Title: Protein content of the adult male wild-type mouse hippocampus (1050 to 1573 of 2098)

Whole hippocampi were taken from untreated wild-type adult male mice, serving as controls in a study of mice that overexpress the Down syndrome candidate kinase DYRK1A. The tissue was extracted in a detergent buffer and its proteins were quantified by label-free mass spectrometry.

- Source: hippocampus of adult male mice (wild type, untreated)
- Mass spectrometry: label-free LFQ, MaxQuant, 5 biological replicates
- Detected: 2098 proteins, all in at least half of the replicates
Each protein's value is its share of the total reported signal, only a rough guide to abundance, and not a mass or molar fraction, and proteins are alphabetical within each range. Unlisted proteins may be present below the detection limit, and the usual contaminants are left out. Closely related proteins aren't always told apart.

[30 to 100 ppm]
- Abce1 – ATP-binding cassette sub-family E member 1
- Abhd6 – Monoacylglycerol lipase ABHD6
- Abi2 – Abl interactor 2
- Abracl – Costars family protein ABRACL
- Acad8 – Isobutyryl-CoA dehydrogenase, mitochondrial
- Acad9 – Complex I assembly factor ACAD9, mitochondrial
- Acadm – Medium-chain specific acyl-CoA dehydrogenase, mitochondrial
- Acadvl – Very long-chain specific acyl-CoA dehydrogenase, mitochondrial
- Acot11 – Acyl-coenzyme A thioesterase 11
- Acot2 – Acyl-coenzyme A thioesterase 2, mitochondrial
- Acot9 – Acyl-coenzyme A thioesterase 9, mitochondrial
- Acp1 – Low molecular weight phosphotyrosine protein phosphatase
- Acsbg1 – Long-chain-fatty-acid--CoA ligase ACSBG1
- Acsf2 – Medium-chain acyl-CoA ligase ACSF2, mitochondrial
- Actr10 – Actin-related protein 10
- Adam11 – Disintegrin and metalloproteinase domain-containing protein 11
- Adam23 – Disintegrin and metalloproteinase domain-containing protein 23
- Adk – Adenosine kinase
- Adss2 – Adenylosuccinate synthetase isozyme 2
- Afap1l1 – Actin filament-associated protein 1-like 1
- Afdn – Afadin
- Agfg1 – Arf-GAP domain and FG repeat-containing protein 1
- Ahcyl2 – Putative adenosylhomocysteinase 3
- Ahsg – Alpha-2-HS-glycoprotein
- Aimp1 – Aminoacyl tRNA synthase complex-interacting multifunctional protein 1
- Aip – AH receptor-interacting protein
- Aldh1a1 – Aldehyde dehydrogenase 1A1
- Aldh9a1 – 4-trimethylaminobutyraldehyde dehydrogenase
- Anxa11 – Annexin A11
- Anxa2 – Annexin A2
- Ap1g1 – AP-1 complex subunit gamma-1
- Ap1m1 – AP-1 complex subunit mu-1
- Ap3m2 – AP-3 complex subunit mu-2
- Ap3s1 – AP-3 complex subunit sigma-1
- Apex1 – DNA repair nuclease/redox regulator APEX1
- Apmap – Adipocyte plasma membrane-associated protein
- Appl1 – DCC-interacting protein 13-alpha
- Arfip2 – Arfaptin-2
- Arhgap35 – Rho GTPase-activating protein 35
- Arhgap44 – Rho GTPase-activating protein 44
- Arhgef2 – Rho guanine nucleotide exchange factor 2
- Arhgef7 – Rho guanine nucleotide exchange factor 7
- Arl3 – ADP-ribosylation factor-like protein 3
- Arl6ip5 – PRA1 family protein 3
- Arrb1 – Beta-arrestin-1
- Aspa – Aspartoacylase
- Asphd2 – Aspartate beta-hydroxylase domain-containing protein 2
- Ass1 – Argininosuccinate synthase
- Astn1 – Astrotactin-1
- Atp6v1g1 – V-type proton ATPase subunit G 1
- Atxn10 – Ataxin-10
- Bag6 – Large proline-rich protein BAG6
- Bcl2l13 – Bcl-2-like protein 13
- Blvra – Biliverdin reductase A
- Blvrb – Flavin reductase (NADPH)
- Bola2 – BolA-like protein 2
- C2cd2l – Phospholipid transfer protein C2CD2L
- Cab39 – Calcium-binding protein 39
- Cacna2d3 – Voltage-dependent calcium channel subunit alpha-2/delta-3
- Cacnb4 – Voltage-dependent L-type calcium channel subunit beta-4
- Calu – Calumenin
- Camk2g – Calcium/calmodulin-dependent protein kinase type II subunit gamma
- Camk4 – Calcium/calmodulin-dependent protein kinase type IV
- Camkk1 – Calcium/calmodulin-dependent protein kinase kinase 1
- Capns1 – Calpain small subunit 1
- Caprin1 – Caprin-1
- Capza1 – F-actin-capping protein subunit alpha-1
- Cat – Catalase
- Cbr3 – Carbonyl reductase [NADPH] 3
- Cbx3 – Chromobox protein homolog 3
- Cd200 – OX-2 membrane glycoprotein
- Cd47 – Leukocyte surface antigen CD47
- Cd82 – CD82 antigen
- Cd99l2 – CD99 antigen-like protein 2
- Cdh13 – Cadherin-13
- Cdv3 – Protein CDV3
- Chchd4 – Mitochondrial intermembrane space import and assembly protein 40
- Chgb – Secretogranin-1
- Chl1 – Neural cell adhesion molecule L1-like protein
- Chmp4b – Charged multivesicular body protein 4b
- Ckap5 – Cytoskeleton-associated protein 5
- Clint1 – Clathrin interactor 1
- Clip1 – CAP-Gly domain-containing linker protein 1
- Clpp – ATP-dependent Clp protease proteolytic subunit, mitochondrial
- Clu – Clusterin
- Cmas – N-acylneuraminate cytidylyltransferase
- Cnr1 – Cannabinoid receptor 1
- Cntfr – Ciliary neurotrophic factor receptor subunit alpha
- Cops2 – COP9 signalosome complex subunit 2
- Cops3 – COP9 signalosome complex subunit 3
- Cops5 – COP9 signalosome complex subunit 5
- Cops7a – COP9 signalosome complex subunit 7a
- Cops8 – COP9 signalosome complex subunit 8
- Coq9 – Ubiquinone biosynthesis protein COQ9, mitochondrial
- Coro7 – Coronin-7
- Cox7a2 – Cytochrome c oxidase subunit 7A2, mitochondrial
- Cpne1 – Copine-1
- Cpne4 – Copine-4
- Cpne7 – Copine-7
- Crtc1 – CREB-regulated transcription coactivator 1
- Cryz – Quinone oxidoreductase
- Csde1 – Cold shock domain-containing protein E1
- Csnk2a2 – Casein kinase II subunit alpha'
- Cspg5 – Chondroitin sulfate proteoglycan 5
- Cst3 – Cystatin-C
- Cttnbp2 – Cortactin-binding protein 2
- Cul1 – Cullin-1
- Cul2 – Cullin-2
- Cyb5r1 – NADH-cytochrome b5 reductase 1
- Cyfip1 – Cytoplasmic FMR1-interacting protein 1
- Cyria – CYFIP-related Rac1 interactor A
- Dazap1 – DAZ-associated protein 1
- Dclk2 – Serine/threonine-protein kinase DCLK2
- Dcps – m7GpppX diphosphatase
- Dctn3 – Dynactin subunit 3
- Ddost – Dolichyl-diphosphooligosaccharide--protein glycosyltransferase 48 kDa subunit
- Ddx3x/D1Pas1/Ddx3y – ATP-dependent RNA helicase DDX3X
- Ddx6 – Probable ATP-dependent RNA helicase DDX6
- Dgkb – Diacylglycerol kinase beta
- Dgkg – Diacylglycerol kinase gamma
- Dlg1 – Disks large homolog 1
- Dmd – Dystrophin
- Dnaja3 – DnaJ homolog subfamily A member 3, mitochondrial
- Dnajb11 – DnaJ homolog subfamily B member 11
- Dnpep – Aspartyl aminopeptidase
- Dock4 – Dedicator of cytokinesis protein 4
- Dpp3 – Dipeptidyl peptidase 3
- Dtd1 – D-aminoacyl-tRNA deacylase 1
- Eci1 – Enoyl-CoA delta isomerase 1, mitochondrial
- Eea1 – Early endosome antigen 1
- Eif1 – Eukaryotic translation initiation factor 1
- Eif2s1 – Eukaryotic translation initiation factor 2 subunit 1
- Eif2s2 – Eukaryotic translation initiation factor 2 subunit 2
- Eif2s3x/Eif2s3y – Eukaryotic translation initiation factor 2 subunit 3, X-linked
- Eif3a – Eukaryotic translation initiation factor 3 subunit A
- Eif3b – Eukaryotic translation initiation factor 3 subunit B
- Eif3c – Eukaryotic translation initiation factor 3 subunit C
- Eif3d – Eukaryotic translation initiation factor 3 subunit D
- Eif3h – Eukaryotic translation initiation factor 3 subunit H
- Eif3j1/Eif3j2 – Eukaryotic translation initiation factor 3 subunit J-A
- Eif3l – Eukaryotic translation initiation factor 3 subunit L
- Eif4a1 – Eukaryotic initiation factor 4A-I
- Eif4g1 – Eukaryotic translation initiation factor 4 gamma 1
- Eif5 – Eukaryotic translation initiation factor 5
- Eipr1 – EARP and GARP complex-interacting protein 1
- Elavl1 – ELAV-like protein 1
- Elavl4 – ELAV-like protein 4
- Elmo2 – Engulfment and cell motility protein 2
- Enah – Protein enabled homolog
- Endod1 – Endonuclease domain-containing 1 protein
- Ensa – Alpha-endosulfine
- Ephx2 – Bifunctional epoxide hydrolase 2
- Epm2aip1 – EPM2A-interacting protein 1
- Epn2 – Epsin-2
- Eps15l1 – Epidermal growth factor receptor substrate 15-like 1
- Erlin2 – Erlin-2
- Ermn – Ermin
- Erp44 – Endoplasmic reticulum resident protein 44
- Exoc4 – Exocyst complex component 4
- Exoc8 – Exocyst complex component 8
- Exog – Nuclease EXOG, mitochondrial
- Faah – Fatty-acid amide hydrolase 1
- Fabp7 – Fatty acid-binding protein, brain
- Fahd1 – Oxaloacetate tautomerase FAHD1, mitochondrial
- Fam162a – Protein FAM162A
- Farp1 – FERM, ARHGEF and pleckstrin domain-containing protein 1
- Farsb – Phenylalanine--tRNA ligase beta subunit
- Fbxl16 – F-box/LRR-repeat protein 16
- Fech – Ferrochelatase, mitochondrial
- Fermt2 – Fermitin family homolog 2
- Fgf12 – Fibroblast growth factor 12
- Fhl1 – Four and a half LIM domains protein 1
- Fis1 – Mitochondrial fission 1 protein
- Fkbp3 – Peptidyl-prolyl cis-trans isomerase FKBP3
- Fkbp8 – Peptidyl-prolyl cis-trans isomerase FKBP8
- Flot2 – Flotillin-2
- Fn3krp – Ketosamine-3-kinase
- Frrs1l – DOMON domain-containing protein FRRS1L
- Gabbr1 – Gamma-aminobutyric acid type B receptor subunit 1
- Gars1 – Glycine--tRNA ligase
- Gas7 – Growth arrest-specific protein 7
- Gatd1 – Glutamine amidotransferase-like class 1 domain-containing protein 1
- Gclc – Glutamate--cysteine ligase catalytic subunit
- Gcsh – Glycine cleavage system H protein, mitochondrial
- Gdpd1 – Lysophospholipase D GDPD1
- Ggt7 – Glutathione hydrolase 7
- Gk – Glycerol kinase
- Gldc – Glycine dehydrogenase (decarboxylating), mitochondrial
- Glrx – Glutaredoxin-1
- Glrx3 – Glutaredoxin-3
- Gltp – Glycolipid transfer protein
- Gmpr – GMP reductase 1
- Gna11 – Guanine nucleotide-binding protein subunit alpha-11
- Gna13 – Guanine nucleotide-binding protein subunit alpha-13
- Gnas – Guanine nucleotide-binding protein G(s) subunit alpha isoforms short
- Gng4 – Guanine nucleotide-binding protein G(I)/G(S)/G(O) subunit gamma-4
- Gng7 – Guanine nucleotide-binding protein G(I)/G(S)/G(O) subunit gamma-7
- Gnpda1 – Glucosamine-6-phosphate deaminase 1
- Gorasp2 – Golgi reassembly-stacking protein 2
- Gpr37l1 – G-protein coupled receptor 37-like 1
- Gps1 – COP9 signalosome complex subunit 1
- Gpx4 – Phospholipid hydroperoxide glutathione peroxidase GPX4
- Gripap1 – GRIP1-associated protein 1
- Grm3 – Metabotropic glutamate receptor 3
- Grm5 – Metabotropic glutamate receptor 5
- Grpel1 – GrpE protein homolog 1, mitochondrial
- Gsta4 – Glutathione S-transferase A4
- Guk1 – Guanylate kinase
- Hapln4 – Hyaluronan and proteoglycan link protein 4
- Hars1 – Histidine--tRNA ligase, cytoplasmic
- Hcn1 – Potassium/sodium hyperpolarization-activated cyclic nucleotide-gated channel 1
- Hdhd3 – Haloacid dehalogenase-like hydrolase domain-containing protein 3
- Hgs – Hepatocyte growth factor-regulated tyrosine kinase substrate
- Hibch – 3-hydroxyisobutyryl-CoA hydrolase, mitochondrial
- Hint2 – Adenosine 5'-monophosphoramidase HINT2
- Hint3 – Adenosine 5'-monophosphoramidase HINT3
- Hnrnpab – Heterogeneous nuclear ribonucleoprotein A/B
- Hnrnpll – Heterogeneous nuclear ribonucleoprotein L-like
- Hpcal1 – Hippocalcin-like protein 1
- Hpx – Hemopexin
- Hsd17b4 – Peroxisomal multifunctional enzyme type 2
- Ilf2 – Interleukin enhancer-binding factor 2
- Ilf3 – Interleukin enhancer-binding factor 3
- Impact – Protein IMPACT
- Inpp1 – Inositol polyphosphate 1-phosphatase
- Inpp4a – Inositol polyphosphate-4-phosphatase type I A
- Ipo7 – Importin-7
- Iqgap2 – Ras GTPase-activating-like protein IQGAP2
- Isoc2a – Isochorismatase domain-containing protein 2A
- Isyna1 – Inositol-3-phosphate synthase 1
- Itsn1 – Intersectin-1
- Jpt1 – Jupiter microtubule associated homolog 1
- Kalrn – Kalirin
- Kars1 – Lysine--tRNA ligase
- Kcna2 – Potassium voltage-gated channel subfamily A member 2
- Kcnj10 – ATP-sensitive inward rectifier potassium channel 10
- Kcnma1 – Calcium-activated potassium channel subunit alpha-1
- Khdrbs1 – KH domain-containing, RNA-binding, signal transduction-associated protein 1
- Khsrp – Far upstream element-binding protein 2
- Kif1a – Kinesin-like protein KIF1A
- Kif5b – Kinesin-1 heavy chain
- Klc2 – Kinesin light chain 2
- Kpna3 – Importin subunit alpha-4
- Kpna6 – Importin subunit alpha-7
- Lgals1 – Galectin-1
- Lin7a – Protein lin-7 homolog A
- Lingo1 – Leucine-rich repeat and immunoglobulin-like domain-containing nogo receptor-interacting protein 1
- Lmnb1 – Lamin-B1
- Lmnb2 – Lamin-B2
- Lrpap1 – Alpha-2-macroglobulin receptor-associated protein
- Lrrc59 – Leucine-rich repeat-containing protein 59
- Lrrc7 – Leucine-rich repeat-containing protein 7
- Lypla1 – Acyl-protein thioesterase 1
- M6pr – Cation-dependent mannose-6-phosphate receptor
- Maoa – Amine oxidase [flavin-containing] A
- Map1s – Microtubule-associated protein 1S
- Mapk10 – Mitogen-activated protein kinase 10
- Mapk8ip3 – C-Jun-amino-terminal kinase-interacting protein 3
- Mark2 – Serine/threonine-protein kinase MARK2
- Mccc1 – Methylcrotonoyl-CoA carboxylase subunit alpha, mitochondrial
- Mccc2 – Methylcrotonoyl-CoA carboxylase beta chain, mitochondrial
- Mecp2 – Methyl-CpG-binding protein 2
- Mfn2 – Mitofusin-2
- Mgst3 – Glutathione S-transferase 3, mitochondrial
- Mink1 – Misshapen-like kinase 1
- Mlf2 – Myeloid leukemia factor 2
- Mob4 – MOB-like protein phocein
- Mobp – Myelin-associated oligodendrocyte basic protein
- Mtcl3 – Microtubule cross-linking factor 3
- Mtco1 – Cytochrome c oxidase subunit 1
- Mthfd1 – C-1-tetrahydrofolate synthase, cytoplasmic
- Mtnd5 – NADH-ubiquinone oxidoreductase chain 5
- Mtx2 – Metaxin-2
- Myef2 – Myelin expression factor 2
- Myh11 – Myosin-11
- Nae1 – NEDD8-activating enzyme E1 regulatory subunit
- Nampt – Nicotinamide phosphoribosyltransferase
- Nceh1 – Neutral cholesterol ester hydrolase 1
- Nckipsd – NCK-interacting protein with SH3 domain
- Ncs1 – Neuronal calcium sensor 1
- Ndufa6 – NADH dehydrogenase [ubiquinone] 1 alpha subcomplex subunit 6
- Ndufa7 – NADH dehydrogenase [ubiquinone] 1 alpha subcomplex subunit 7
- Ndufb11 – NADH dehydrogenase [ubiquinone] 1 beta subcomplex subunit 11, mitochondrial
- Ndufb3 – NADH dehydrogenase [ubiquinone] 1 beta subcomplex subunit 3
- Ndufb5 – NADH dehydrogenase [ubiquinone] 1 beta subcomplex subunit 5, mitochondrial
- Ndufb6 – NADH dehydrogenase [ubiquinone] 1 beta subcomplex subunit 6
- Ndufs7 – NADH dehydrogenase [ubiquinone] iron-sulfur protein 7, mitochondrial
- Ndufv3 – NADH dehydrogenase [ubiquinone] flavoprotein 3, mitochondrial
- Necab2 – N-terminal EF-hand calcium-binding protein 2
- Nedd8 – Ubiquitin-like protein NEDD8
- Nf1 – Neurofibromin
- Nlgn2 – Neuroligin-2
- Nol3 – Nucleolar protein 3
- Nrn1 – Neuritin
- Nrxn1 – Neurexin-1
- Nrxn3 – Neurexin-3
- Nsmf – NMDA receptor synaptonuclear signaling and neuronal migration factor
- Ntrk2 – BDNF/NT-3 growth factors receptor
- Numbl – Numb-like protein
- Ociad1 – OCIA domain-containing protein 1
- Ociad2 – OCIA domain-containing protein 2
- Osbp – Oxysterol-binding protein 1
- Pa2g4 – Proliferation-associated protein 2G4
- Pacsin2 – Protein kinase C and casein kinase substrate in neurons protein 2
- Padi2 – Protein-arginine deiminase type-2
- Paics – Bifunctional phosphoribosylaminoimidazole carboxylase/phosphoribosylaminoimidazole succinocarboxamide synthetase
- Pak3 – Serine/threonine-protein kinase PAK 3
- Pck2 – Phosphoenolpyruvate carboxykinase [GTP], mitochondrial
- Pcyox1 – Prenylcysteine oxidase 1
- Pcyt2 – Ethanolamine-phosphate cytidylyltransferase
- Pdap1 – 28 kDa heat- and acid-stable phosphoprotein
- Pdcd6 – Programmed cell death protein 6
- Pde1b – Dual specificity calcium/calmodulin-dependent 3',5'-cyclic nucleotide phosphodiesterase 1B
- Pdk3 – [Pyruvate dehydrogenase (acetyl-transferring)] kinase isozyme 3, mitochondrial
- Pex5l – PEX5-related protein
- Pfdn5 – Prefoldin subunit 5
- Pgls – 6-phosphogluconolactonase
- Phactr1 – Phosphatase and actin regulator 1
- Phpt1 – 14 kDa phosphohistidine phosphatase
- Picalm – Phosphatidylinositol-binding clathrin assembly protein
- Pip4k2a – Phosphatidylinositol 5-phosphate 4-kinase type-2 alpha
- Pitpnm1 – Membrane-associated phosphatidylinositol transfer protein 1
- Plaa – Phospholipase A-2-activating protein
- Plpbp – Pyridoxal phosphate homeostasis protein
- Plpp3 – Phospholipid phosphatase 3
- Plppr2 – Phospholipid phosphatase-related protein type 2
- Plxna1 – Plexin-A1
- Plxnb2 – Plexin-B2
- Pmm1 – Phosphomannomutase 1
- Pnp – Purine nucleoside phosphorylase
- Por – NADPH--cytochrome P450 reductase
- Ppib – Peptidyl-prolyl cis-trans isomerase B
- Ppm1a – Protein phosphatase 1A
- Ppp1r1b – Protein phosphatase 1 regulatory subunit 1B
- Ppp1r2 – Protein phosphatase inhibitor 2
- Ppp2r5c – Serine/threonine-protein phosphatase 2A 56 kDa regulatory subunit gamma isoform
- Ppt1 – Palmitoyl-protein thioesterase 1
- Prepl – Prolyl endopeptidase-like
- Prkacb – cAMP-dependent protein kinase catalytic subunit beta
- Prkar1a – cAMP-dependent protein kinase type I-alpha regulatory subunit
- Prkar1b – cAMP-dependent protein kinase type I-beta regulatory subunit
- Prkcsh – Glucosidase 2 subunit beta
- Prmt1 – Protein arginine N-methyltransferase 1
- Prnp – Major prion protein
- Prpf19 – Pre-mRNA-processing factor 19
- Prpsap2 – Phosphoribosyl pyrophosphate synthase-associated protein 2
- Prxl2a – Peroxiredoxin-like 2A
- Prxl2b – Prostamide/prostaglandin F synthase
- Psip1 – PC4 and SFRS1-interacting protein
- Psmb2 – Proteasome subunit beta type-2
- Psmd12 – 26S proteasome non-ATPase regulatory subunit 12
- Psmd13 – 26S proteasome non-ATPase regulatory subunit 13
- Psmd14 – 26S proteasome non-ATPase regulatory subunit 14
- Psmd3 – 26S proteasome non-ATPase regulatory subunit 3
- Psmd4 – 26S proteasome non-ATPase regulatory subunit 4
- Psmd5 – 26S proteasome non-ATPase regulatory subunit 5
- Psmd6 – 26S proteasome non-ATPase regulatory subunit 6
- Ptbp2 – Polypyrimidine tract-binding protein 2
- Ptma – Prothymosin alpha
- Ptpn11 – Tyrosine-protein phosphatase non-receptor type 11
- Ptpra – Receptor-type tyrosine-protein phosphatase alpha
- Rab1a – Ras-related protein Rab-1A
- Rab21 – Ras-related protein Rab-21
- Rab3b – Ras-related protein Rab-3B
- Rab5a – Ras-related protein Rab-5A
- Rab8b – Ras-related protein Rab-8B
- Rabggta – Geranylgeranyl transferase type-2 subunit alpha
- Rap1gap – Rap1 GTPase-activating protein 1
- Rbm14 – RNA-binding protein 14
- Rbm3 – RNA-binding protein 3
- Rbmxl1/Rbmx – RNA binding motif protein, X-linked-like-1
- Rcn2 – Reticulocalbin-2
- Relch – RAB11-binding protein RELCH
- Rgs14 – Regulator of G-protein signaling 14
- Rhot1 – Mitochondrial Rho GTPase 1
- Rimoc1 – RAB7A-interacting MON1-CCZ1 complex subunit 1
- Rims1 – Regulating synaptic membrane exocytosis protein 1
- Rnh1 – Ribonuclease inhibitor
- Rnpep – Aminopeptidase B
- Rpl10a – Large ribosomal subunit protein uL1
- Rpl14 – Large ribosomal subunit protein eL14
- Rpl15 – Large ribosomal subunit protein eL15
- Rpl19 – Large ribosomal subunit protein eL19
- Rpl21 – Large ribosomal subunit protein eL21
- Rpl24 – Large ribosomal subunit protein eL24
- Rpl27a – Large ribosomal subunit protein uL15
- Rpl28 – Large ribosomal subunit protein eL28
- Rpl30 – Large ribosomal subunit protein eL30
- Rpl31 – Large ribosomal subunit protein eL31
- Rpl7a – Large ribosomal subunit protein eL8
- Rpn2 – Dolichyl-diphosphooligosaccharide--protein glycosyltransferase subunit 2
- Rps10 – Small ribosomal subunit protein eS10
- Rps13 – Small ribosomal subunit protein uS15
- Rps15 – Small ribosomal subunit protein uS19
- Rps15a – Small ribosomal subunit protein uS8
- Rps16 – Small ribosomal subunit protein uS9
- Rps20 – Small ribosomal subunit protein uS10
- Rps21 – Small ribosomal subunit protein eS21
- Rps24 – Small ribosomal subunit protein eS24
- Rps25 – Small ribosomal subunit protein eS25
- Rps27/Rps27l – Small ribosomal subunit protein eS27
- Rps28 – Small ribosomal subunit protein eS28
- Rps5 – Small ribosomal subunit protein uS7
- Rps9 – Small ribosomal subunit protein uS4
- RTRAF – RNA transcription, translation and transport factor protein
- Ruvbl1 – RuvB-like 1
- S100a13 – Protein S100-A13
- Sacm1l – Phosphatidylinositol-3-phosphatase SAC1
- Sar1a – Small COPII coat GTPase SAR1A
- Scai – Protein SCAI
- Scamp3 – Secretory carrier-associated membrane protein 3
- Scg2 – Secretogranin-2
- Scg5 – Neuroendocrine protein 7B2
- Scn2b – Sodium channel regulatory subunit beta-2
- Scp2 – Sterol carrier protein 2
- Scrn3 – Secernin-3
- Sdhc – Succinate dehydrogenase cytochrome b560 subunit, mitochondrial
- Sec13 – Protein SEC13 homolog
- Sec14l2 – SEC14-like protein 2
- Sec23a – Protein transport protein Sec23A
- Sec23ip – SEC23-interacting protein
- Serpina1e – Alpha-1-antitrypsin 1-5
- Serpinb1a – Leukocyte elastase inhibitor A
- Serpinb6 – Serpin B6
- Setd7 – Histone-lysine N-methyltransferase SETD7
- Sgta – Small glutamine-rich tetratricopeptide repeat-containing protein alpha
- Sh3bgrl – Adapter Sh3bgrl
- Sh3bgrl2 – SH3 domain-binding glutamic acid-rich-like protein 2
- Sh3gl1 – Endophilin-A2
- Slc12a2 – Solute carrier family 12 member 2
- Slc25a18 – Mitochondrial glutamate carrier 2
- Slc2a1 – Solute carrier family 2, facilitated glucose transporter member 1
- Slc30a3 – Probable proton-coupled zinc antiporter SLC30A3
- Slc44a1 – Choline transporter-like protein 1
- Slc4a10 – Sodium-driven chloride bicarbonate exchanger
- Slc6a17 – Sodium-dependent neutral amino acid transporter SLC6A17
- Slc7a14 – Solute carrier family 7 member 14
- Slk – STE20-like serine/threonine-protein kinase
- Smap1 – Stromal membrane-associated protein 1
- Sms – Spermine synthase
- Snrpc – U1 small nuclear ribonucleoprotein C
- Snrpd3 – Small nuclear ribonucleoprotein Sm D3
- Snx12 – Sorting nexin-12
- Snx2 – Sorting nexin-2
- Sorbs1 – Sorbin and SH3 domain-containing protein 1
- Sort1 – Sortilin
- Sparcl1 – SPARC-like protein 1
- Sri – Sorcin
- Srm – Spermidine synthase
- Srsf1 – Serine/arginine-rich splicing factor 1
- Srsf3 – Serine/arginine-rich splicing factor 3
- Ssb – Lupus La protein homolog
- Stk39 – STE20/SPS1-related proline-alanine-rich protein kinase
- Strap – Serine-threonine kinase receptor-associated protein
- Strn – Striatin
- Strn3 – Striatin-3
- Strn4 – Striatin-4
- Stxbp5 – Syntaxin-binding protein 5
- Sub1 – Activated RNA polymerase II transcriptional coactivator p15
- Syne1 – Nesprin-1
- Synpo – Synaptopodin
- Synpr – Synaptoporin
- Syt7 – Synaptotagmin-7
- Tagln – Transgelin
- Tagln2 – Transgelin-2
- Tars1 – Threonine--tRNA ligase 1, cytoplasmic
- Tbc1d24 – TBC1 domain family member 24
- Tbcb – Tubulin-folding cofactor B
- Tecpr1 – Tectonin beta-propeller repeat-containing protein 1
- Them4 – Acyl-coenzyme A thioesterase THEM4
- Thop1 – Thimet oligopeptidase
- Timm10 – Mitochondrial import inner membrane translocase subunit Tim10
- Timm13 – Mitochondrial import inner membrane translocase subunit Tim13
- Timm44 – Mitochondrial import inner membrane translocase subunit TIM44
- Timm50 – Mitochondrial import inner membrane translocase subunit TIM50
- Tiprl – TIP41-like protein
- Tmed10 – Transmembrane emp24 domain-containing protein 10
- Tmx4 – Thioredoxin-related transmembrane protein 4
- Tnks1bp1 – 182 kDa tankyrase-1-binding protein
- Tnpo2 – Transportin-2
- Tollip – Toll-interacting protein
- Tomm34 – Mitochondrial import receptor subunit TOM34
- Tomm40 – Mitochondrial import receptor subunit TOM40 homolog
- Tpd52 – Tumor protein D52
- Tpm1/Tpm2 – Tropomyosin alpha-1 chain
- Tpm4 – Tropomyosin alpha-4 chain
- Tpp1 – Tripeptidyl-peptidase 1
- Tppp3 – Tubulin polymerization-promoting protein family member 3
- Trim28 – Transcription intermediary factor 1-beta
- Trio – Triple functional domain protein
- Tsn – Translin
- Ttc1 – Tetratricopeptide repeat protein 1
- Ttr – Transthyretin
- Txn2 – Thioredoxin, mitochondrial
- Txndc17 – Thioredoxin domain-containing protein 17
- Txnrd1 – Thioredoxin reductase 1, cytoplasmic
- U2af2 – Splicing factor U2AF 65 kDa subunit
- Uba2 – SUMO-activating enzyme subunit 2
- Ube2d2/Ube2d3/Ube2d2b – Ubiquitin-conjugating enzyme E2 D2
- Ube2i – SUMO-conjugating enzyme UBC9
- Ube2m – NEDD8-conjugating enzyme Ubc12
- Ubxn6 – UBX domain-containing protein 6
- Ufm1 – Ubiquitin-fold modifier 1
- Uggt1 – UDP-glucose:glycoprotein glucosyltransferase 1
- Unc13a – Protein unc-13 homolog A
- Uqcr10 – Cytochrome b-c1 complex subunit 9
- Uso1 – General vesicular transport factor p115
- Usp7 – Ubiquitin carboxyl-terminal hydrolase 7
- Vamp1 – Vesicle-associated membrane protein 1
- Vars1 – Valine--tRNA ligase
- Vat1 – Synaptic vesicle membrane protein VAT-1 homolog
- Vat1l – Synaptic vesicle membrane protein VAT-1 homolog-like
- Vbp1 – Prefoldin subunit 3
- Vps13c – Intermembrane lipid transfer protein VPS13C
- Vps26a – Vacuolar protein sorting-associated protein 26A
- Wasf3 – Actin-binding protein WASF3
- Wasl – Actin nucleation-promoting factor WASL
- Wdr13 – WD repeat-containing protein 13
- Wdr47 – WD repeat-containing protein 47
- Wnk2 – Serine/threonine-protein kinase WNK2
- Xpnpep1 – Xaa-Pro aminopeptidase 1
- Xpo1 – Exportin-1
- Yars1 – Tyrosine--tRNA ligase, cytoplasmic
- Ykt6 – Synaptobrevin homolog YKT6